Saccharomyces cerevisiae Fatty acid elongase 1 (ELO1)

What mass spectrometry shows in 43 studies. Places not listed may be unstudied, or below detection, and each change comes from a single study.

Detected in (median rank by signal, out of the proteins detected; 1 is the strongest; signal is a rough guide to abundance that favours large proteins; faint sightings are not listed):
cultured cells: rank 1500 of 3500 (37 studies, middle half 1300 to 1800)

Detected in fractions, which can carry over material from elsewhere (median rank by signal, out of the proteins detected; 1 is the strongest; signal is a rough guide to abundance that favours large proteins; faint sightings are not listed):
cultured cells, ER membranes, Rtn1 immunoisolation: rank 270 of 1600 (1 study)
cultured cells, vacuolar membrane: rank 530 of 2600 (1 study)
cultured cells, vacuoles: rank 530 of 2000 (1 study)
cultured cells, mitochondria: rank 770 of 4100 (1 study)
cultured cells, carbonate-washed membranes: rank 750 of 2900 (1 study)
cultured cells, 6,000 g pellet: rank 1200 of 4000 (1 study)

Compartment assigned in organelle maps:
endoplasmic reticulum: yeast cells

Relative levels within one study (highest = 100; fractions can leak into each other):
fractions of cultured cells: ER membranes, Rtn1 immunoisolation 100, carbonate-washed membranes 22, crude membranes 8, whole 3
fractions of cultured cells: 6,000 g pellet 100, 3,000 g pellet 54, 12,000 g pellet 52, 1,000 g pellet 44, down to 24,000 g pellet 13

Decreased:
clarified lysate of Saccharomyces cerevisiae BY4742 cells from log-phase culture; desiccated and rehydrated soluble fraction vs total lysate: 1.7× (n=3)
whole-cell homogenate of Saccharomyces cerevisiae (strain SSY122) cells grown in SCD medium; 8 mM DTT (2 h) vs untreated: 2× (n=3)

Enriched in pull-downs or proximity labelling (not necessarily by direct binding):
pull-downs from Saccharomyces cerevisiae cell lysates; microcystin-LR beads (rapamycin-treated cells) vs empty beads: 2.5× (n=3)
pull-downs from Saccharomyces cerevisiae cell lysates; microcystin-LR beads (exponentially growing cells) vs empty beads: 2.7× (n=3)